CCSER1 – Serine-rich coiled-coil domain-containing protein 1, Homo sapiens

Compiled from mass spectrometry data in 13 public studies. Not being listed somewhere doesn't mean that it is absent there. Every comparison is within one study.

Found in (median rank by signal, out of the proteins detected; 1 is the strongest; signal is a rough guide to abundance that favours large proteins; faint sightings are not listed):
prostate cancer cells	#4600 of 9600 (1 study)
OPM-2 cells	#4700 of 8100 (1 study)
lymphoma cell lines	#5400 of 9100 (1 study)
LP-1 cells	#5200 of 8100 (1 study)
iPSC-derived dopaminergic neurons	#5900 of 8800 (1 study)

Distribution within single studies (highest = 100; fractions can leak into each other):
SK-BR-3 cells 100, HCC1187 cells 77, HCC1954 cells 66, HCC70 cells 62, down to BT-549 cells 37
HCC1419 cells 100, T47D cells 80, MCF7 cells 62, HCC1143 cells 52, down to MDA-MB-157 cells 32
SUM185PE cells 100, MDA-MB-468 cells 91, HCC2157 cells 60, HCC1599 cells 59, down to HCC1937 cells 47

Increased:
EBV infection (2 days) vs uninfected — primary B cells isolated from human peripheral blood and cultured — 1.9× (n=3)
day 17 of differentiation vs day 0 — human induced pluripotent stem cells differentiated into keratinocytes in culture — 1.6× (n=5)
day 10 of neuronal differentiation vs undifferentiated iPSCs — human KOLF2.1J iPSCs differentiated into neurons in culture — quantified only in day 10 (n=5)
day 14 of neuronal differentiation vs undifferentiated iPSCs — human KOLF2.1J iPSCs differentiated into neurons in culture — quantified only in day 14 (n=5)
day 21 of neuronal differentiation vs undifferentiated iPSCs — human KOLF2.1J iPSCs differentiated into neurons in culture — quantified only in day 21 (n=5)

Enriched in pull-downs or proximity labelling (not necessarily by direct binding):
late endosome/lysosome APEX2 (LAMTOR1) vs cytosolic APEX2 (NES) — streptavidin pull-downs of APEX2-biotinylated proteins from human HEK293T cells — 5× (n=3)

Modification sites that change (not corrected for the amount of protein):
S28 phosphorylation (Q9C0I3): 10% serum (10 min) vs untreated — human BT-474 cells — 3× lower (n=4)
S448 phosphorylation (Q9C0I3): 10% serum (10 min) vs untreated — human HaCaT cells — 1.9× lower (n=4)
S448 phosphorylation (Q9C0I3): Salmonella infection (30 min) vs uninfected — human HCT116 cells — 2.7× lower (n=3)
S448 phosphorylation (Q9C0I3): Salmonella infection for 2 h vs 30 min — human HCT116 cells — 2× higher (n=3)
S448 phosphorylation (Q9C0I3): lapatinib (24 h) vs DMSO — human OE19 oesophageal adenocarcinoma cells — 1.8× higher (n=3)
S649 phosphorylation (Q9C0I3): 10% serum (10 min) vs untreated — human BT-474 cells — 2× lower (n=4)
S649 phosphorylation (Q9C0I3): 10% serum (10 min) vs untreated — human HaCaT cells — 5× lower (n=4)
S67 phosphorylation (Q9C0I3): 10% serum (10 min) vs untreated — human BT-474 cells — 3.6× lower (n=4)
T132 phosphorylation (Q9C0I3): lapatinib (24 h) vs DMSO — human OE19 oesophageal adenocarcinoma cells — 1.9× higher (n=3)